**G6PD, Glucose-6-phosphate 1-dehydrogenase, Homo sapiens (entries 1 to 272 of 1363)**

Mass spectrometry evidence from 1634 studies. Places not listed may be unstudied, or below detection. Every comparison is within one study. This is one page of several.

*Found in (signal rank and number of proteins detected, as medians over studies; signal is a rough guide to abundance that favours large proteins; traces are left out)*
* HCCLM3 cells: rank 7 of 5800 (1 study)
* A549 cells (Homo sapiens with Influenza A virus): rank 20 of 7100 (4 studies, 3 to 71)
* A549 cells: rank 22 of 6200 (32 studies, middle half 15 to 36)
* A549 cells (Homo sapiens with Simian adenovirus Y25 with Severe acute respiratory syndrome coronavirus 2): rank 24 of 6400 (1 study)
* BT-20 cells: rank 24 of 6000 (2 studies, 12 to 36)
* A549 cells (Homo sapiens with Influenza B virus): rank 24 of 5300 (1 study)
* A549-ACE2 cells (Homo sapiens with Severe acute respiratory syndrome-related coronavirus): rank 26 of 5700 (1 study)
* mature monocyte-derived dendritic cells: rank 22 of 3800 (1 study)
* A549-hACE2 cells: rank 32 of 6700 (1 study)
* A549 cells (Homo sapiens with Human adenovirus C serotype 5): rank 32 of 5600 (1 study)
* A549-hACE2 cells (Homo sapiens with Severe acute respiratory syndrome coronavirus 2): rank 37 of 6700 (1 study)
* oocytes: rank 21 of 1900 (1 study)
* H1792 cells: rank 26 of 2900 (1 study)
* H4 cells: rank 38 of 5100 (1 study)
* A549-ACE2 cells: rank 41 of 5700 (3 studies, 28 to 120)
* Huh1 cells: rank 42 of 5900 (2 studies, 40 to 44)
* mature monocyte-derived dendritic cells (Homo sapiens with human herpesvirus 2): rank 34 of 3800 (1 study)
* GAMG cells: rank 48 of 7000 (2 studies, 27 to 69)
* A549 cells (Homo sapiens with Severe acute respiratory syndrome coronavirus 2): rank 38 of 4100 (4 studies, 22 to 41)
* mature monocyte-derived dendritic cells (Homo sapiens with human herpesvirus 1): rank 37 of 3800 (1 study)
* A549-ACE2 cells (Homo sapiens with Severe acute respiratory syndrome coronavirus 2): rank 47 of 5700 (3 studies, 24 to 120)
* monocyte-derived mature dendritic cells: rank 40 of 3900 (1 study)
* skin-derived mast cells: rank 41 of 4100 (1 study)
* monocyte-derived mature dendritic cells (Homo sapiens with Human alphaherpesvirus 2): rank 40 of 3900 (1 study)
* urothelial tumoroids: rank 42 of 3800 (1 study)
* OE19 cells: rank 39 of 3200 (1 study)
* monocyte-derived mature dendritic cells (Homo sapiens with Human alphaherpesvirus 1): rank 44 of 3900 (1 study)
* urothelial tumor cells: rank 45 of 3700 (1 study)
* MCF7 cells: rank 49 of 4100 (38 studies, middle half 29 to 86)
* 2-cell embryo: rank 64 of 6100 (1 study)
* SNU-475 cells: rank 27 of 1000 (1 study)
* germinal vesicle oocytes: rank 66 of 6000 (1 study)
* pericytes: rank 69 of 6500 (1 study)
* UMRC-2 cells: rank 43 of 2400 (1 study)
* MCF7 and T47D cells: rank 77 of 7400 (1 study)
* BxPC-3 cells: rank 49 of 2800 (4 studies, 29 to 120)
* MRC-5 cells (Homo sapiens with Simian adenovirus Y25 with Severe acute respiratory syndrome coronavirus 2): rank 71 of 5900 (1 study)
* OECM-1 cells: rank 77 of 6700 (1 study)
* SNU-387 cells: rank 76 of 6300 (2 studies, 62 to 89)
* brown adipocytes: rank 55 of 3100 (1 study)
* glioma stem cells: rank 88 of 7000 (3 studies, 76 to 380)
* monocyte-derived dendritic cells: rank 49 of 2100 (1 study)
* NCI-H2030 cells: rank 81 of 5600 (2 studies, 41 to 120)
* HepaRG cells: rank 51 of 2200 (3 studies, 38 to 83)
* MDA-MB-415 cells: rank 72 of 4000 (1 study)
* dental pulp stem cells: rank 75 of 4400 (1 study)
* HCC38 cells: rank 36 of 960 (1 study)
* H4 neuroglioma cells: rank 69 of 3500 (1 study)
* DU145 cells: rank 92 of 6200 (2 studies, 88 to 97)
* OE33 cells: rank 80 of 4600 (2 studies, 63 to 96)
* liver sinusoidal endothelial cells: rank 99 of 6800 (1 study)
* BJ-5ta cells: rank 96 of 6400 (1 study)
* PNT1A cells: rank 89 of 5300 (1 study)
* A-498 cells: rank 91 of 5300 (2 studies, 86 to 96)
* macrophages: rank 76 of 3600 (2 studies, 61 to 92)
* U251 cells: rank 97 of 5400 (3 studies, 68 to 130)
* SF188 cells: rank 71 of 2800 (1 study)
* Caki-2 cells: rank 62 of 2100 (2 studies, 59 to 66)
* SNU-423 cells: rank 110 of 6600 (1 study)
* LM3 cells: rank 100 of 5300 (1 study)
* WM239A cells: rank 120 of 7200 (1 study)
* Hs 766T cells: rank 70 of 2400 (2 studies, 65 to 74)
* neutrophils: rank 78 of 3100 (4 studies, 37 to 98)
* internal thoracic artery endothelial cells: rank 78 of 3000 (1 study)
* SKOV3-IP1 cells: rank 110 of 6300 (1 study)
* MRC-5 cells: rank 86 of 3500 (3 studies, 65 to 620)
* RMG-1 cells: rank 73 of 2500 (1 study)
* SW1990 cells: rank 130 of 7000 (1 study)
* NUGC cells: rank 72 of 2200 (1 study)
* low-density neutrophils: rank 87 of 3200 (1 study)
* CaOV3 cells: rank 110 of 5000 (1 study)
* cancer-associated fibroblasts: rank 130 of 6700 (2 studies, 84 to 170)
* QH cells: rank 93 of 3500 (1 study)
* valve interstitial cells: rank 140 of 7600 (1 study)
* H1944 cells: rank 83 of 2700 (1 study)
* blood neutrophils: rank 98 of 3500 (10 studies, middle half 53 to 130)
* KGN cells: rank 110 of 4100 (3 studies, 88 to 170)
* iPSC-derived myoblasts: rank 130 of 5700 (1 study)
* pericytes (Homo sapiens with Human immunodeficiency virus 1 with Severe acute respiratory syndrome coronavirus 2): rank 140 of 6500 (1 study)
* pericytes (Homo sapiens with Severe acute respiratory syndrome coronavirus 2): rank 140 of 6500 (1 study)
* MCF7-TR cells: rank 62 of 1300 (1 study)
* U2OS cells: rank 120 of 4800 (20 studies, middle half 94 to 190)
* monocyte-derived macrophages: rank 110 of 3400 (11 studies, middle half 42 to 340)
* cardiac fibroblasts: rank 100 of 3200 (2 studies, 92 to 120)
* Panc-1 cells: rank 140 of 5300 (9 studies, middle half 66 to 210)
* LS180 cells: rank 210 of 11000 (1 study)
* HFFF2 cells: rank 170 of 6700 (1 study)
* A673 cells: rank 160 of 5900 (2 studies, 130 to 190)
* neuroepithelial stem cells: rank 120 of 3200 (1 study)
* intrahepatic cholangiocarcinoma cell lines: rank 110 of 2700 (1 study)
* SCaBER cells: rank 160 of 5400 (1 study)
* HT-29 cells: rank 180 of 7100 (6 studies, 62 to 940)
* mammary epithelial and breast cancer cell lines: rank 140 of 4300 (1 study)
* kidney tubular epithelial cells: rank 210 of 9200 (1 study)
* monocytes (Homo sapiens with Zika virus): rank 120 of 2800 (1 study)
* hepatic stellate cells: rank 180 of 6400 (1 study)
* HBEC3-KT cells: rank 150 of 4600 (1 study)
* bone marrow stromal cells: rank 120 of 2800 (2 studies, 110 to 130)
* MDA-MB-468 cells: rank 170 of 5600 (5 studies, 36 to 350)
* endothelial cells: rank 120 of 2700 (2 studies, 90 to 150)
* H226 cells: rank 130 of 3100 (1 study)
* SK-BR-3 cells: rank 170 of 5600 (3 studies, 32 to 460)
* jejunal enteroids: rank 190 of 6700 (1 study)
* PSN1 cells: rank 220 of 8900 (1 study)
* HFF-1 cells (Homo sapiens with Monkeypox virus): rank 130 of 3000 (1 study)
* testis: rank 150 of 3900 (2 studies, 68 to 230)
* mesangial cells: rank 200 of 6800 (1 study)
* CD8+ CAR-T cells: rank 200 of 6400 (1 study)
* ovarian clear cell carcinoma cells: rank 190 of 6100 (1 study)
* PC-3 cells: rank 190 of 5800 (10 studies, middle half 120 to 260)
* giant cell tumor of bone cells: rank 210 of 7000 (1 study)
* HPDE cells: rank 130 of 2500 (1 study)
* JHOC-5 cells: rank 210 of 6900 (2 studies, 170 to 250)
* PANC-1 and stellate cell co-culture: rank 120 of 2200 (1 study)
* THP-1 macrophages (Homo sapiens with Vaccinia virus): rank 220 of 7200 (1 study)
* MFM223 and MDA-MB-231 cells: rank 220 of 6900 (1 study)
* N/TERT keratinocytes: rank 180 of 4700 (1 study)
* RPE1 cells: rank 140 of 3000 (6 studies, 80 to 430)
* 1321N1 cells: rank 270 of 11000 (1 study)
* NCI-H1975 cells: rank 190 of 5500 (2 studies, 50 to 340)
* lens: rank 78 of 880 (2 studies, 74 to 82)
* NCH82 cells: rank 140 of 2600 (1 study)
* T24 cells: rank 180 of 4400 (4 studies, 130 to 710)
* ERα-CALUX cells: rank 180 of 4700 (1 study)
* LN-18 cells: rank 130 of 2300 (1 study)
* GSC456 glioblastoma stem cells: rank 230 of 7000 (1 study)
* IMR-90 cells: rank 230 of 7500 (1 study)
* bladder cancer cell lines: rank 190 of 4900 (1 study)
* fibroblasts (Homo sapiens with human cytomegalovirus): rank 220 of 6600 (1 study)
* brain microvascular endothelial cells: rank 190 of 4900 (5 studies, 130 to 470)
* iPSC-derived astrocytes (Homo sapiens with JC polyomavirus): rank 240 of 7600 (1 study)
* HepAD38 cells: rank 180 of 4400 (1 study)
* NCI-H838 cells: rank 160 of 3100 (1 study)
* BJ fibroblasts: rank 140 of 2500 (1 study)
* HFF-1 cells: rank 190 of 4700 (4 studies, 130 to 310)
* HFFF-TERT fibroblasts (Homo sapiens with human cytomegalovirus): rank 220 of 5800 (1 study)
* NCI-H292 cells: rank 130 of 2000 (1 study)
* EA.hy926 cells: rank 260 of 7900 (2 studies, 180 to 330)
* white blood cells: rank 130 of 2100 (2 studies, 100 to 160)
* foreskin fibroblasts: rank 160 of 3000 (3 studies, 140 to 180)
* SCC13 cells: rank 190 of 4400 (1 study)
* Calu-3 cells (Homo sapiens with Severe acute respiratory syndrome coronavirus 2): rank 250 of 7400 (4 studies, 120 to 260)
* COR-L24 cells: rank 270 of 8500 (1 study)
* SGBS preadipocytes: rank 150 of 2600 (1 study)
* trophoblast stem cells: rank 210 of 5200 (2 studies, 160 to 260)
* tumor pericytes: rank 220 of 5600 (1 study)
* OKF6/TERT1 cells: rank 190 of 4100 (1 study)
* U-87 MG cells: rank 210 of 5200 (4 studies, 110 to 310)
* HFFF-TERT fibroblasts: rank 250 of 6900 (2 studies, 140 to 350)
* pancreatic ductal adenocarcinoma cells: rank 110 of 1400 (1 study)
* aortic smooth muscle cells: rank 220 of 5300 (1 study)
* bone marrow stromal stem cells: rank 180 of 3700 (1 study)
* HFF-1 cells (Homo sapiens with Human betaherpesvirus 5): rank 210 of 5100 (1 study)
* leukocytes: rank 89 of 880 (1 study)
* H460 cells: rank 210 of 4800 (2 studies, 160 to 260)
* HPNE cells: rank 210 of 4900 (1 study)
* LN-229 cells: rank 130 of 2000 (2 studies, 110 to 150)
* CFPAC-1 cells: rank 140 of 2200 (2 studies, 120 to 160)
* colon cancer cells: rank 240 of 6100 (1 study)
* MDA-MB-231-LM2 cells: rank 230 of 5600 (1 study)
* peripheral blood mononuclear cells: rank 240 of 5900 (5 studies, 140 to 340)
* bone marrow leukemic blasts: rank 140 of 2200 (1 study)
* Tig120 fibroblasts: rank 180 of 3500 (1 study)
* endometrial stromal cells: rank 110 of 1300 (1 study)
* SK-OV-3 cells: rank 200 of 3900 (5 studies, 56 to 600)
* skeletal muscle myotubes: rank 180 of 3400 (2 studies, 160 to 210)
* epithelium overlying fibroblastic foci: rank 160 of 2500 (1 study)
* blastocyst: rank 240 of 5800 (1 study)
* cytotrophoblast progenitor cells: rank 170 of 2900 (1 study)
* DLD-1 cells: rank 200 of 3800 (9 studies, middle half 170 to 230)
* osteoblasts: rank 270 of 7100 (1 study)
* pancreatic cancer cell lines: rank 190 of 3500 (1 study)
* coronary artery smooth muscle cells: rank 190 of 3600 (2 studies, 190 to 200)
* Hs68 cells: rank 110 of 1200 (1 study)
* myoblasts (Homo sapiens with Zika virus): rank 190 of 3300 (1 study)
* monocytes: rank 180 of 2900 (4 studies, 130 to 400)
* HFFF-TERT fibroblasts (Homo sapiens with Vaccinia virus): rank 270 of 6900 (2 studies, 180 to 360)
* bone marrow mesenchymal stem cells: rank 210 of 4000 (3 studies, 140 to 210)
* platelets: rank 180 of 3100 (7 studies, 100 to 320)
* BT-549 cells: rank 250 of 5900 (4 studies, 130 to 340)
* lung microvascular endothelial cells: rank 220 of 4600 (1 study)
* AC16 cells (Homo sapiens with Severe acute respiratory syndrome coronavirus 2): rank 220 of 4400 (1 study)
* SK-N-SH cells (Homo sapiens with Severe acute respiratory syndrome coronavirus 2): rank 230 of 4600 (1 study)
* pelvis: rank 250 of 5400 (1 study)
* LX-2 cells: rank 290 of 7300 (2 studies, 190 to 390)
* bronchial epithelial cells (Homo sapiens with Severe acute respiratory syndrome-related coronavirus): rank 250 of 5400 (1 study)
* SiHa cells (Homo sapiens with Human papillomavirus type 16): rank 210 of 3900 (1 study)
* blood platelets: rank 150 of 1900 (3 studies, 130 to 290)
* bronchial epithelial cells (Homo sapiens with Severe acute respiratory syndrome coronavirus 2): rank 250 of 5400 (1 study)
* 3D bone model: rank 200 of 3300 (1 study)
* SKM-1 cells: rank 270 of 6000 (1 study)
* cholangiocytes: rank 300 of 7500 (1 study)
* SaOS-2 cells: rank 290 of 7000 (1 study)
* placenta barrier model: rank 290 of 7000 (1 study)
* acute myeloid leukemia cells: rank 230 of 4300 (1 study)
* testicular peritubular cells: rank 180 of 2600 (2 studies)
* carotid artery: rank 160 of 2200 (1 study)
* BT-474 cells: rank 270 of 5800 (4 studies, 160 to 400)
* K562 cells: rank 270 of 5900 (24 studies, middle half 200 to 320)
* epithelial cells: rank 190 of 2900 (1 study)
* colorectal cancer organoids: rank 240 of 4600 (4 studies, 150 to 490)
* fibroblasts (Homo sapiens with Murine respirovirus): rank 310 of 7300 (1 study)
* UM-UC-3 cells: rank 230 of 4100 (2 studies, 200 to 260)
* hTERT RPE-1 cells: rank 300 of 7100 (3 studies, 160 to 340)
* SUM159PT cells: rank 270 of 5600 (6 studies, 36 to 420)
* cultured cancer cells: rank 330 of 8300 (1 study)
* fibroblasts: rank 280 of 5700 (6 studies, 180 to 910)
* Hs 578T cells: rank 270 of 5600 (2 studies, 180 to 370)
* TEX cells: rank 300 of 6800 (1 study)
* vertebra: rank 280 of 5700 (1 study)
* cerebral thrombus: rank 85 of 530 (1 study)
* SW480 and SW620 cells: rank 220 of 3700 (1 study)
* myospheres: rank 190 of 2500 (1 study)
* aortic endothelial cells: rank 300 of 6100 (2 studies, 190 to 400)
* OV81.2 cells: rank 320 of 7200 (1 study)
* EBC-1 cells: rank 270 of 5000 (2 studies, 120 to 420)
* H1975 cells: rank 210 of 3000 (1 study)
* HFFF-TERT fibroblasts (Homo sapiens with Human betaherpesvirus 5): rank 320 of 7000 (2 studies, 200 to 450)
* Ishikawa cells: rank 290 of 5400 (2 studies, 240 to 330)
* intermediate monocytes: rank 250 of 4100 (1 study)
* AsPC-1 cells: rank 250 of 4000 (3 studies, 220 to 380)
* PL-21 cells: rank 300 of 5700 (1 study)
* gingival crevicular fluid (Homo sapiens with microbial community): rank 200 of 2500 (1 study)
* Calu-3 cells: rank 340 of 7400 (2 studies, 120 to 560)
* NCI-H1568 cells: rank 330 of 7200 (1 study)
* AC16 cells: rank 320 of 6500 (2 studies, 310 to 330)
* osteosarcoma cells: rank 330 of 7100 (1 study)
* ECRF24 cells: rank 230 of 3300 (1 study)
* Hep3B2.1-7 cells: rank 320 of 6600 (1 study)
* mesenchymal stem cells: rank 280 of 4800 (4 studies, 240 to 550)
* EOL-1 cells: rank 310 of 5900 (1 study)
* A375 cells: rank 300 of 5500 (15 studies, middle half 260 to 420)
* SET-2 cells: rank 310 of 5900 (1 study)
* coronary artery endothelial cells: rank 260 of 3900 (4 studies, 71 to 430)
* liver endothelial cells: rank 380 of 8400 (1 study)
* GP2d cells: rank 320 of 6200 (1 study)
* nasal epithelium ALI culture: rank 270 of 4300 (1 study)
* WI-38 cells: rank 210 of 2500 (1 study)
* CD34+ hematopoietic stem/progenitor cells: rank 350 of 7000 (1 study)
* HUVEC: rank 330 of 6000 (7 studies, 210 to 540)
* HSMM-C3 cells: rank 270 of 4100 (1 study)
* LS174T cells: rank 290 of 4700 (2 studies, 280 to 310)
* Mono-Mac-6 cells: rank 330 of 6000 (1 study)
* meibomian gland carcinoma cells: rank 260 of 3800 (1 study)
* myoblasts: rank 220 of 2700 (2 studies, 180 to 260)
* pelvis bone marrow: rank 320 of 5500 (1 study)
* sputum: rank 160 of 1400 (4 studies, 130 to 500)
* gastric tumor tissue: rank 170 of 1500 (1 study)
* iPSC-derived astrocytes: rank 360 of 6800 (4 studies, 250 to 670)
* H292 cells: rank 180 of 1700 (1 study)
* nasal epithelium ALI culture (Homo sapiens with Severe acute respiratory syndrome coronavirus 2): rank 290 of 4300 (1 study)
* CD8+ T cells: rank 220 of 2400 (4 studies, 150 to 280)
* hCMEC/D3 cells: rank 330 of 5500 (2 studies, 300 to 370)
* blood outgrowth endothelial cells: rank 410 of 8300 (1 study)
* brain endothelial cells: rank 420 of 8500 (1 study)
* HFFF2 cells (Homo sapiens with Human betaherpesvirus 5): rank 380 of 6800 (1 study)
* HPAC cells: rank 220 of 2400 (3 studies, 100 to 240)
* RPTEC/TERT1 cells: rank 260 of 3300 (2 studies, 210 to 320)
* skin fibroblasts: rank 290 of 3900 (10 studies, middle half 190 to 460)
* NB4 cells: rank 320 of 4900 (2 studies, 250 to 400)
* HPAF-II cells: rank 240 of 2700 (3 studies, 240 to 250)
* WM-266-4 cells: rank 230 of 2500 (1 study)
* AML blasts: rank 350 of 5800 (2 studies, 350 to 360)
* CD4+ CAR-T cells: rank 330 of 5100 (1 study)
* NALM-6 cells: rank 420 of 8100 (1 study)
* microglia: rank 400 of 7200 (1 study)
* lung endothelial cells: rank 430 of 8500 (1 study)
* dermal fibroblasts: rank 340 of 5300 (10 studies, middle half 270 to 600)
* melanoma: rank 400 of 7300 (3 studies, 180 to 500)
* T47D cells: rank 310 of 4300 (8 studies, middle half 260 to 430)
* glioblastoma stem cells: rank 250 of 2900 (2 studies, 38 to 470)
* lung tumor: rank 320 of 4700 (5 studies, 200 to 640)